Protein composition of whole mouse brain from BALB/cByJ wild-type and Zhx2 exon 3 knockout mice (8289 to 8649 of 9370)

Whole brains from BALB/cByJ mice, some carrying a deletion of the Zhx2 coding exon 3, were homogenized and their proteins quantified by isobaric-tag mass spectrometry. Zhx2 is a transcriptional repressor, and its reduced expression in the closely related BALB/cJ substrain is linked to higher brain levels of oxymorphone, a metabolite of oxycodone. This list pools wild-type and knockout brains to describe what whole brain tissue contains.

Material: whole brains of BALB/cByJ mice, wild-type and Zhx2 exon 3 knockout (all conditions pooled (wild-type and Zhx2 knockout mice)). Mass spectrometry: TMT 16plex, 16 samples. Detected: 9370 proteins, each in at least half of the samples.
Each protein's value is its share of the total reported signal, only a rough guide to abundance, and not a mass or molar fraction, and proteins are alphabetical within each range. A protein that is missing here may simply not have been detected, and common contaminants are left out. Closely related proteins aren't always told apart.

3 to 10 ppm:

| Gene name | Protein id | Protein |
| --- | --- | --- |
| Adora2a | Q60613 | Adenosine receptor A2a |
| Alg14 | Q9D081 | UDP-N-acetylglucosamine transferase subunit ALG14 |
| Alg8 | Q6P8H8 | Dolichyl pyrophosphate Glc1Man9GlcNAc2 alpha-1,3-glucosyltransferase |
| Alyref2 | Q9JJW6 | Aly/REF export factor 2 |
| Aox4 | Q3TYQ9 | Aldehyde oxidase 4 |
| Arhgef19 | Q8BWA8 | Rho guanine nucleotide exchange factor 19 |
| Bloc1s5 | Q8R015 | Biogenesis of lysosome-related organelles complex 1 subunit 5 |
| C1galt1c1 | Q9JMG2 | C1GALT1-specific chaperone 1 |
| Card19 | Q9D1I2 | Caspase recruitment domain-containing protein 19 |
| Ccdc160 | Q3UYG1 | Coiled-coil domain-containing protein 160 |
| Ccnl2 | Q9JJA7 | Cyclin-L2 |
| Cd1d1/Cd1d2 | P11609 | Antigen-presenting glycoprotein CD1d1 |
| Cdan1 | Q8CC12 | Codanin-1 |
| Cenpc | P49452 | Centromere protein C |
| Chchd1 | Q9CQA6 | Small ribosomal subunit protein mS37 |
| Cir1 | Q9DA19 | Corepressor interacting with RBPJ 1 |
| Cop1 | Q9R1A8 | E3 ubiquitin-protein ligase COP1 |
| Ddo | Q922Z0 | D-aspartate oxidase |
| Dennd3 | A2RT67 | DENN domain-containing protein 3 |
| Dnajc25 | A2ALW5 | DnaJ homolog subfamily C member 25 |
| Dok1 | P97465 | Docking protein 1 |
| Dusp19 | Q8K4T5 | Dual specificity protein phosphatase 19 |
| E2f3 | O35261 | Transcription factor E2F3 |
| Ebag9 | Q9D0V7 | Receptor-binding cancer antigen expressed on SiSo cells |
| Exosc9 | Q9JHI7 | Exosome complex component RRP45 |
| Fbxo33 | Q8VE08 | F-box only protein 33 |
| Fbxw2 | Q60584 | F-box/WD repeat-containing protein 2 |
| Ficd | Q8BIX9 | Protein adenylyltransferase FICD |
| Fsaf1 | Q8CIL4 | 40S small subunit processome assembly factor 1 |
| Fzd3 | Q61086 | Frizzled-3 |
| Gabrg3 | P27681 | Gamma-aminobutyric acid receptor subunit gamma-3 |
| Gchfr | P99025 | GTP cyclohydrolase 1 feedback regulatory protein |
| Gemin2 | Q9CQQ4 | Gem-associated protein 2 |
| Gpc3 | Q8CFZ4 | Glypican-3 |
| Hapstr1 | Q14AM7 | HUWE1-associated protein modifying stress responses |
| Hirip3 | Q8BLH7 | HIRA-interacting protein 3 |
| Htr2a | P35363 | 5-hydroxytryptamine receptor 2A |
| Ikzf5 | Q8BU00 | Zinc finger protein Pegasus |
| Imp4 | Q8VHZ7 | U3 small nucleolar ribonucleoprotein protein IMP4 |
| Ino80b | Q99PT3 | INO80 complex subunit B |
| Iqce | Q6PCQ0 | IQ domain-containing protein E |
| Itga2 | Q62469 | Integrin alpha-2 |
| Junb | P09450 | Transcription factor JunB |
| Kdm2b | Q6P1G2 | Lysine-specific demethylase 2B |
| Kiaa0232 | Q80U59 | Uncharacterized protein KIAA0232 |
| Kif26b | Q7TNC6 | Kinesin-like protein KIF26B |
| Klf16 | P58334 | Krueppel-like factor 16 |
| Kmt2b | O08550 | Histone-lysine N-methyltransferase 2B |
| Lrp8 | Q924X6 | Low-density lipoprotein receptor-related protein 8 |
| Lto1 | Q8CH62 | Protein LTO1 homolog |
| Mdh1b | Q5F204 | Putative malate dehydrogenase 1B |
| Mier3 | Q3UHF3 | Mesoderm induction early response protein 3 |
| Mpv17l2 | Q8VIK2 | Mpv17-like protein 2 |
| Msl2 | Q69ZF8 | E3 ubiquitin-protein ligase MSL2 |
| Mtmr4 | Q91XS1 | Phosphatidylinositol-3,5-bisphosphate 3-phosphatase MTMR4 |
| Mxra7 | Q9CZH7 | Matrix-remodeling-associated protein 7 |
| Ndor1 | A2AI05 | NADPH-dependent diflavin oxidoreductase 1 |
| Pabir1 | Q9DB52 | P2R1A-PPP2R2A-interacting phosphatase regulator 1 |
| Pdss2 | Q33DR3 | All trans-polyprenyl-diphosphate synthase PDSS2 |
| Pias4 | Q9JM05 | E3 SUMO-protein ligase PIAS4 |
| Pigo | Q9JJI6 | GPI ethanolamine phosphate transferase 3, catalytic subunit |
| Prkch | P23298 | Protein kinase C eta type |
| Prkd3 | Q8K1Y2 | Serine/threonine-protein kinase D3 |
| Ptpro | E9Q612 | Receptor-type tyrosine-protein phosphatase O |
| Q9D7E4 | Q9D7E4 | UPF0449 protein C19orf25 homolog |
| Rab32 | Q9CZE3 | Ras-related protein Rab-32 |
| Rac2 | Q05144 | Ras-related C3 botulinum toxin substrate 2 |
| Rnf187 | Q8BFX1 | E3 ubiquitin-protein ligase RNF187 |
| Rtn2 | O70622 | Reticulon-2 |
| Sdccag8 | Q80UF4 | Serologically defined colon cancer antigen 8 homolog |
| Sfmbt1 | Q9JMD1 | Scm-like with four MBT domains protein 1 |
| Slc22a3 | Q9WTW5 | Solute carrier family 22 member 3 |
| Slx9 | P58468 | Ribosome biogenesis protein SLX9 homolog |
| Smc4 | Q8CG47 | Structural maintenance of chromosomes protein 4 |
| Swsap1 | Q8VCI7 | ATPase SWSAP1 |
| Syt16 | Q7TN83 | Synaptotagmin-16 |
| Tbpl1 | P62340 | TATA box-binding protein-like 1 |
| Tbrg1 | Q3UB74 | Transforming growth factor beta regulator 1 |
| Thsd7b | Q6P4U0 | Thrombospondin type-1 domain-containing protein 7B |
| Tifa | Q793I8 | TRAF-interacting protein with FHA domain-containing protein A |
| Tm6sf1 | P58749 | Transmembrane 6 superfamily member 1 |
| Tmem9 | Q9CR23 | Proton-transporting V-type ATPase complex assembly regulator TMEM9 |
| Tnfaip1 | O70479 | BTB/POZ domain-containing adapter for CUL3-mediated RhoA degradation protein 2 |
| Tpst1 | O70281 | Protein-tyrosine sulfotransferase 1 |
| Wdr53 | Q9DB94 | WD repeat-containing protein 53 |
| Ypel5 | P62700 | Protein yippee-like 5 |
| Znf106 | O88466 | Zinc finger protein 106 |

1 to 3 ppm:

| Gene | Accession | Name |
| --- | --- | --- |
| Abcd1 | P48410 | ATP-binding cassette sub-family D member 1 |
| Abitram | Q80ZQ9 | Protein Abitram |
| Adat2 | Q6P6J0 | tRNA-specific adenosine deaminase 2 |
| Alg12 | Q8VDB2 | Dol-P-Man:Man(7)GlcNAc(2)-PP-Dol alpha-1,6-mannosyltransferase |
| Antxr1 | Q9CZ52 | Anthrax toxin receptor 1 |
| Arhgef37 | A1IGU4 | Rho guanine nucleotide exchange factor 37 |
| Arl14ep | Q8BIX3 | ARL14 effector protein |
| Arl6ip4 | Q9JM93 | ADP-ribosylation factor-like protein 6-interacting protein 4 |
| Armcx5 | Q3UZB0 | Armadillo repeat-containing X-linked protein 5 |
| Arnt | P53762 | Aryl hydrocarbon receptor nuclear translocator |
| Aspn | Q99MQ4 | Asporin |
| Atg10 | Q8R1P4 | Ubiquitin-like-conjugating enzyme ATG10 |
| Atr | Q9JKK8 | Serine/threonine-protein kinase ATR |
| Atxn7l3 | A2AWT3 | Ataxin-7-like protein 3 |
| B3gat1 | Q9CW73 | Galactosylgalactosylxylosylprotein 3-beta-glucuronosyltransferase 1 |
| B4galt3 | Q91YY2 | Beta-1,4-galactosyltransferase 3 |
| Bcorl1 | A2AQH4 | BCL-6 corepressor-like protein 1 |
| Bdp1 | Q571C7 | Transcription factor TFIIIB component B'' homolog |
| Bivm | Q8CBX9 | Basic immunoglobulin-like variable motif-containing protein |
| Blnk | Q9QUN3 | B-cell linker protein |
| Bloc1s4 | Q8VED2 | Biogenesis of lysosome-related organelles complex 1 subunit 4 |
| Brpf3 | B2KF05 | Bromodomain and PHD finger-containing protein 3 |
| C8b | Q8BH35 | Complement component C8 beta chain |
| Ca12 | Q8CI85 | Carbonic anhydrase 12 |
| Cacng7 | P62956 | Voltage-dependent calcium channel gamma-7 subunit |
| Camkmt | Q3U2J5 | Calmodulin-lysine N-methyltransferase |
| Casq1 | O09165 | Calsequestrin-1 |
| Cav2 | Q9WVC3 | Caveolin-2 |
| Ccdc167 | Q9D162 | Coiled-coil domain-containing protein 167 |
| Cd59a | O55186 | CD59A glycoprotein |
| Cdk8 | Q8R3L8 | Cyclin-dependent kinase 8 |
| Cdkn2c | Q60772 | Cyclin-dependent kinase 4 inhibitor C |
| Cdyl2 | Q9D5D8 | Chromodomain Y-like protein 2 |
| Cep128 | Q8BI22 | Centrosomal protein of 128 kDa |
| Chst12 | Q99LL3 | Carbohydrate sulfotransferase 12 |
| Cimap1b | Q5M8M2 | Ciliary microtubule associated protein 1B |
| Clca3a1 | Q9QX15 | Calcium-activated chloride channel regulator 3A-1 |
| Cntrob | Q8CB62 | Centrobin |
| Copz2 | Q9JHH9 | Coatomer subunit zeta-2 |
| Cracr2a | Q3UP38 | EF-hand calcium-binding domain-containing protein 4B |
| Crb2 | Q80YA8 | Protein crumbs homolog 2 |
| Crim1 | Q9JLL0 | Cysteine-rich motor neuron 1 protein |
| Crtc2 | Q3U182 | CREB-regulated transcription coactivator 2 |
| Crybg3 | Q80W49 | Beta/gamma crystallin domain-containing protein 3 |
| Cspp1 | B2RX88 | Centrosome and spindle pole associated protein 1 |
| Cwc25 | Q9DBF7 | Pre-mRNA-splicing factor CWC25 homolog |
| Cybrd1 | Q925G2 | Plasma membrane ascorbate-dependent reductase CYBRD1 |
| Dach1 | Q9QYB2 | Dachshund homolog 1 |
| Dbp | Q60925 | D site-binding protein |
| Dcp2 | Q9CYC6 | m7GpppN-mRNA hydrolase |
| Dctpp1 | Q9QY93 | dCTP pyrophosphatase 1 |
| Ddr2 | Q62371 | Discoidin domain-containing receptor 2 |
| Ddx55 | Q6ZPL9 | ATP-dependent RNA helicase DDX55 |
| Dgka | O88673 | Diacylglycerol kinase alpha |
| Dhrs3 | O88876 | Short-chain dehydrogenase/reductase 3 |
| Dnajc14 | Q921R4 | DnaJ homolog subfamily C member 14 |
| Dtx1 | Q61010 | E3 ubiquitin-protein ligase DTX1 |
| Dusp26 | Q9D700 | Dual specificity protein phosphatase 26 |
| Eapp | Q5BU09 | E2F-associated phosphoprotein |
| Egfbp2/Klk1b26 | P36368 | Epidermal growth factor-binding protein type B |
| Egr1 | P08046 | Early growth response protein 1 |
| Eid2 | Q6X7S9 | EP300-interacting inhibitor of differentiation 2 |
| Eif4e3 | Q9DBB5 | Eukaryotic translation initiation factor 4E type 3 |
| Elovl4 | Q9EQC4 | Very long chain fatty acid elongase 4 |
| Enho | Q8K1D8 | Adropin |
| Entrep2 | Q6A044 | Protein ENTREP2 |
| Epc2 | Q8C0I4 | Enhancer of polycomb homolog 2 |
| Esrra | O08580 | Steroid hormone receptor ERR1 |
| Exosc5 | Q9CRA8 | Exosome complex component RRP46 |
| Ezh1/Ezh2 | P70351 | Histone-lysine N-methyltransferase EZH1 |
| F12 | Q80YC5 | Coagulation factor XII |
| Fam163b | Q8BUM6 | Protein FAM163B |
| Fam193b | Q3U2K0 | Protein FAM193B |
| Fam3a/Fam3d | Q9D8T0 | Protein FAM3A |
| Fas | P25446 | Tumor necrosis factor receptor superfamily member 6 |
| Fastkd1 | Q6DI86 | FAST kinase domain-containing protein 1, mitochondrial |
| Fbp2 | P70695 | Fructose-1,6-bisphosphatase isozyme 2 |
| Fbxl3 | Q8C4V4 | F-box/LRR-repeat protein 3 |
| Fbxo28 | Q8BIG4 | F-box only protein 28 |
| Fbxo46 | Q8BG80 | F-box only protein 46 |
| Fem1c | Q8CEF1 | Protein fem-1 homolog C |
| Fmc1 | Q9CR13 | Protein FMC1 homolog |
| Foxp4 | Q9DBY0 | Forkhead box protein P4 |
| Gatad1 | Q920S3 | GATA zinc finger domain-containing protein 1 |
| Gemin7 | Q9CWY4 | Gem-associated protein 7 |
| Gemin8 | Q8BHE1 | Gem-associated protein 8 |
| Ggnbp2 | Q5SV77 | Gametogenetin-binding protein 2 |
| Ghrh | P16043 | Somatoliberin |
| Gimap4 | Q99JY3 | GTPase IMAP family member 4 |
| Gng8 | P63078 | Guanine nucleotide-binding protein G(I)/G(S)/G(O) subunit gamma-8 |
| Gnptg | Q6S5C2 | N-acetylglucosamine-1-phosphotransferase subunit gamma |
| Gpatch4 | Q3TFK5 | G patch domain-containing protein 4 |
| Gpx8 | Q9D7B7 | Probable glutathione peroxidase 8 |
| Grtp1 | Q9D3N8 | Growth hormone-regulated TBC protein 1 |
| H2-Ab1 | P01921 | H-2 class II histocompatibility antigen, A-D beta chain |
| H2-Q10 | P01898 | H-2 class I histocompatibility antigen, Q10 alpha chain |
| Hat1 | Q8BY71 | Histone acetyltransferase type B catalytic subunit |
| Haus7 | Q8BKT8 | HAUS augmin-like complex subunit 7 |
| Hck | P08103 | Tyrosine-protein kinase HCK |
| Hgh1 | Q8C3I8 | Protein HGH1 homolog |
| Hmgn1 | P18608 | Non-histone chromosomal protein HMG-14 |
| Hmox1 | P14901 | Heme oxygenase 1 |
| Icoslg | Q9JHJ8 | ICOS ligand |
| Ifitm10 | Q8BR26 | Interferon-induced transmembrane protein 10 |
| Igtp | Q9DCE9 | Immunity-related GTPase family M protein 3 |
| Ing4 | Q8C0D7 | Inhibitor of growth protein 4 |
| Islr | Q6GU68 | Immunoglobulin superfamily containing leucine-rich repeat protein |
| Jade1 | Q6ZPI0 | Protein Jade-1 |
| Jmjd7 | P0C872 | Bifunctional peptidase and (3S)-lysyl hydroxylase Jmjd7 |
| Katna1 | Q9WV86 | Katanin p60 ATPase-containing subunit A1 |
| Kbtbd8 | Q3UQV5 | Kelch repeat and BTB domain-containing protein 8 |
| Kcnj2 | P35561 | Inward rectifier potassium channel 2 |
| Kdm4a | Q8BW72 | Lysine-specific demethylase 4A |
| Klhdc1 | Q80YG3 | Kelch domain-containing protein 1 |
| Klhdc3 | Q8VEM9 | Kelch domain-containing protein 3 |
| Klhdc8b | Q9D2D9 | Kelch domain-containing protein 8B |
| Klhl12 | Q8BZM0 | Kelch-like protein 12 |
| Knop1 | Q9Z2Q2 | Lysine-rich nucleolar protein 1 |
| Lacc1 | Q8BZT9 | Purine nucleoside phosphorylase LACC1 |
| Lcat | P16301 | Phosphatidylcholine-sterol acyltransferase |
| Letm2 | Q7TNU7 | LETM1 domain-containing protein LETM2, mitochondrial |
| Lin9 | Q8C735 | Protein lin-9 homolog |
| Lpar6 | Q8BMC0 | Lysophosphatidic acid receptor 6 |
| Lpl | P11152 | Lipoprotein lipase |
| Lrif1 | Q8CDD9 | Ligand-dependent nuclear receptor-interacting factor 1 |
| Lrrc61 | Q8R2R5 | Leucine-rich repeat-containing protein 61 |
| Ltbp4 | Q8K4G1 | Latent-transforming growth factor beta-binding protein 4 |
| Ltv1 | Q6NSQ7 | Protein LTV1 homolog |
| Lyrm9 | Q3UN90 | LYR motif-containing protein 9 |
| Mal2 | Q8BI08 | Protein MAL2 |
| Map3k11 | Q80XI6 | Mitogen-activated protein kinase kinase kinase 11 |
| Mapk12 | O08911 | Mitogen-activated protein kinase 12 |
| Mapkapk5 | O54992 | MAP kinase-activated protein kinase 5 |
| Marchf8 | Q9DBD2 | E3 ubiquitin-protein ligase MARCHF8 |
| Med26 | Q7TN02 | Mediator of RNA polymerase II transcription subunit 26 |
| Mettl15 | Q9DCL4 | 12S rRNA N(4)-cytidine methyltransferase METTL15 |
| Mgat2 | Q921V5 | Alpha-1,6-mannosyl-glycoprotein 2-beta-N-acetylglucosaminyltransferase |
| Mid1 | O70583 | E3 ubiquitin-protein ligase Midline-1 |
| Mief2 | Q5NCS9 | Mitochondrial dynamics protein MID49 |
| Mif4gd | Q3UBZ5 | MIF4G domain-containing protein |
| Mlx | O08609 | Max-like protein X |
| Mmrn2 | A6H6E2 | Multimerin-2 |
| Mphosph9 | A6H5Y1 | M-phase phosphoprotein 9 |
| Mpzl1 | Q3TEW6 | Myelin protein zero-like protein 1 |
| Mterf4 | Q8BVN4 | Transcription termination factor 4, mitochondrial |
| Mthfsd | Q3URQ7 | Methenyltetrahydrofolate synthase domain-containing protein |
| Mtnap1 | Q6PIX9 | Mitochondrial nucleoid-associated protein 1 |
| Mycb | Q6P8Z1 | Protein B-Myc |
| Myo1f | P70248 | Unconventional myosin-If |
| Myo7a | P97479 | Unconventional myosin-VIIa |
| Mysm1 | Q69Z66 | Deubiquitinase MYSM1 |
| Ncf1 | Q09014 | Neutrophil cytosol factor 1 |
| Ndufaf8 | A2AMZ4 | NADH dehydrogenase [ubiquinone] 1 alpha subcomplex assembly factor 8 |
| Ndufb2 | Q9CPU2 | NADH dehydrogenase [ubiquinone] 1 beta subcomplex subunit 2, mitochondrial |
| Nfatc1 | O88942 | Nuclear factor of activated T-cells, cytoplasmic 1 |
| Nfatc2ip | O09130 | NFATC2-interacting protein |
| Nfkbia | Q9Z1E3 | NF-kappa-B inhibitor alpha |
| Nfkbib | Q60778 | NF-kappa-B inhibitor beta |
| Ngdn | Q9DB96 | Neuroguidin |
| Nkap/Nkapl | Q9D0F4 | NF-kappa-B-activating protein |
| Nkd1 | Q99MH6 | Protein naked cuticle homolog 1 |
| Npy2r | P97295 | Neuropeptide Y receptor type 2 |
| Orc5 | Q9WUV0 | Origin recognition complex subunit 5 |
| Osgepl1 | Q6PEB4 | tRNA N6-adenosine threonylcarbamoyltransferase, mitochondrial |
| Papolg | Q6PCL9 | Poly(A) polymerase gamma |
| Pbld2 | Q9CXN7 | Phenazine biosynthesis-like domain-containing protein 2 |
| Pbx2 | O35984 | Pre-B-cell leukemia transcription factor 2 |
| Pcgf2 | P23798 | Polycomb group RING finger protein 2 |
| Pex11b | Q9Z210 | Peroxisomal membrane protein 11B |
| Pex39 | Q9D727 | Peroxisomal biogenesis factor 39 |
| Phf12 | Q5SPL2 | PHD finger protein 12 |
| Phtf1 | Q9QZ09 | Protein PHTF1 |
| Pld5 | Q3UNN8 | Inactive phospholipase D5 |
| Plekhb2 | Q9QZC7 | Pleckstrin homology domain-containing family B member 2 |
| Plekhh3 | Q8VCE9 | Pleckstrin homology domain-containing family H member 3 |
| Pmel | Q60696 | Melanocyte protein PMEL |
| Polg | P54099 | DNA polymerase subunit gamma-1 |
| Polr1g | Q76KJ5 | DNA-directed RNA polymerase I subunit RPA34 |
| Polr3gl | Q8R0C0 | DNA-directed RNA polymerase III subunit RPC7-like |
| Pomc | P01193 | Pro-opiomelanocortin |
| Pou2f1 | P25425 | POU domain, class 2, transcription factor 1 |
| Ppm1d | Q9QZ67 | Protein phosphatase 1D |
| Ppp1r1c | Q8BKK4 | Protein phosphatase 1 regulatory subunit 1C |
| Ppp1r3e | Q8BRJ4 | Protein phosphatase 1 regulatory subunit 3E |
| Prkn | Q9WVS6 | E3 ubiquitin-protein ligase parkin |
| Prr15 | Q9D1T5 | Proline-rich protein 15 |
| Pus10 | Q9D3U0 | tRNA pseudouridine synthase Pus10 |
| Pus7l | Q8CE46 | Pseudouridylate synthase PUS7L |
| Pxdn | Q3UQ28 | Peroxidasin homolog |
| Q0VG49 | Q0VG49 | Uncharacterized protein C15orf61 homolog |
| Q3U595 | Q3U595 | Synaptic plasticity regulator PANTS |
| Rbfa | Q6P3B9 | Putative ribosome-binding factor A, mitochondrial |
| Rbm4 | Q8C7Q4 | RNA-binding protein 4 |
| Retsat | Q64FW2 | All-trans-retinol 13,14-reductase |
| Rhbdl3 | P58873 | Rhomboid-related protein 3 |
| Rlig1 | Q8BHN7 | RNA ligase 1 |
| Rlim | Q9WTV7 | E3 ubiquitin-protein ligase RLIM |
| Rnf166 | Q3U9F6 | E3 ubiquitin-protein ligase RNF166 |
| Rnf167 | Q91XF4 | E3 ubiquitin-protein ligase RNF167 |
| Rnf168 | Q80XJ2 | E3 ubiquitin-protein ligase RNF168 |
| Rrp8 | Q9DB85 | Ribosomal RNA-processing protein 8 |
| Rsph4a | Q8BYM7 | Radial spoke head protein 4 homolog A |
| Rtl1 | Q7M732 | Retrotransposon-like protein 1 |
| Rtn4r | Q99PI8 | Reticulon-4 receptor |
| Rtn4rl1 | Q8K0S5 | Reticulon-4 receptor-like 1 |
| Rwdd3 | Q8VIL2 | RWD domain-containing protein 3 |
| Rxra/Rxrg | P28700 | Retinoic acid receptor RXR-alpha |
| S1pr5 | Q91X56 | Sphingosine 1-phosphate receptor 5 |
| Sap30 | O88574 | Histone deacetylase complex subunit SAP30 |
| Sdhaf4 | Q8BTE0 | Succinate dehydrogenase assembly factor 4, mitochondrial |
| Selenof | Q9ERR7 | Selenoprotein F |
| Sema3c | Q62181 | Semaphorin-3C |
| Sema6a | O35464 | Semaphorin-6A |
| Sergef | Q80YD6 | Secretion-regulating guanine nucleotide exchange factor |
| Setx | A2AKX3 | Probable helicase senataxin |
| Sgk3 | Q9ERE3 | Serine/threonine-protein kinase Sgk3 |
| Sh3bp2 | Q06649 | SH3 domain-binding protein 2 |
| Shroom4 | Q1W617 | Protein Shroom4 |
| Sirt1 | Q923E4 | NAD-dependent protein deacetylase sirtuin-1 |
| Skil | Q60665 | Ski-like protein |
| Slc18a3 | O35304 | Vesicular acetylcholine transporter |
| Slc19a1 | P41438 | Reduced folate transporter |
| Slc25a28 | Q8R0Z5 | Mitoferrin-2 |
| Slc30a6 | Q8BJM5 | Zinc transporter 6 |
| Slc6a13 | P31649 | Sodium- and chloride-dependent GABA transporter 2 |
| Slc6a20a/Slc6a20b | Q8VDB9 | Sodium- and chloride-dependent transporter XTRP3A |
| Smoc1 | Q8BLY1 | SPARC-related modular calcium-binding protein 1 |
| Snurf | Q9WU12 | SNRPN upstream reading frame protein |
| Spata18 | Q0P557 | Mitochondria-eating protein |
| Spata33 | Q8C624 | Spermatogenesis-associated protein 33 |
| Spata6 | Q3U6K5 | Spermatogenesis-associated protein 6 |
| Spry3 | Q3UUD2 | Protein sprouty homolog 3 |
| Srrm4 | Q8BKA3 | Serine/arginine repetitive matrix protein 4 |
| Ssbp2 | Q9CYZ8 | Single-stranded DNA-binding protein 2 |
| Sstr2 | P30875 | Somatostatin receptor type 2 |
| St18 | Q80TY4 | Suppression of tumorigenicity 18 protein |
| St7 | Q99M96 | Suppressor of tumorigenicity 7 protein |
| Susd4 | Q8BH32 | Sushi domain-containing protein 4 |
| Tapbp | Q9R233 | Tapasin |
| Tbc1d12 | Q6A039 | TBC1 domain family member 12 |
| Tbc1d2 | B1AVH7 | TBC1 domain family member 2A |
| Tbc1d32 | Q3URV1 | Protein broad-minded |
| Tefm | Q5SSK3 | Transcription elongation factor, mitochondrial |
| Tesk2 | Q8VCT9 | Dual specificity testis-specific protein kinase 2 |
| Thap11 | Q9JJD0 | THAP domain-containing protein 11 |
| Thap4 | Q6P3Z3 | Peroxynitrite isomerase THAP4 |
| Thbd | P15306 | Thrombomodulin |
| Tmco3 | Q8BH01 | Transmembrane and coiled-coil domain-containing protein 3 |
| Tmem120a | Q8C1E7 | Transmembrane protein 120A |
| Tmem126b | Q9D1R1 | Complex I assembly factor TMEM126B, mitochondrial |
| Tmem132c | Q8CEF9 | Transmembrane protein 132C |
| Tmem200a | Q8C817 | Transmembrane protein 200A |
| Tnni2 | P13412 | Troponin I, fast skeletal muscle |
| Tomm7 | Q9D173 | Mitochondrial import receptor subunit TOM7 homolog |
| Trim37 | Q6PCX9 | E3 ubiquitin-protein ligase TRIM37 |
| Trip6 | Q9Z1Y4 | Thyroid receptor-interacting protein 6 |
| Tshz3 | Q8CGV9 | Teashirt homolog 3 |
| Tti1 | Q91V83 | TELO2-interacting protein 1 homolog |
| Tubb1 | A2AQ07 | Tubulin beta-1 chain |
| U2af1l4 | Q8BGJ9 | Splicing factor U2AF 26 kDa subunit |
| Ube2e2/Ube2e3 | Q91W82 | Ubiquitin-conjugating enzyme E2 E2 |
| Ube2s | Q921J4 | Ubiquitin-conjugating enzyme E2 S |
| Usp42 | B2RQC2 | Ubiquitin carboxyl-terminal hydrolase 42 |
| Vxn | Q8BG31 | Vexin |
| Wdr89 | Q9D0R9 | WD repeat-containing protein 89 |
| Wrap53 | Q8VC51 | Telomerase Cajal body protein 1 |
| Ypel2/Ypel1 | Q65Z95 | Protein yippee-like 2 |
| Zc3h10 | Q8R205 | Zinc finger CCCH domain-containing protein 10 |
| Zdhhc21 | Q9D270 | Palmitoyltransferase ZDHHC21 |
| Zfp36l2 | P23949 | mRNA decay activator protein ZFP36L2 |
| Zic1/Zic3/Zic2/… | P46684 | Zinc finger protein ZIC 1 |
| Zmat5 | Q9CQR5 | Zinc finger matrin-type protein 5 |
| Znf703 | P0CL69 | Zinc finger protein 703 |
| Znf704 | Q9ERQ3 | Zinc finger protein 704 |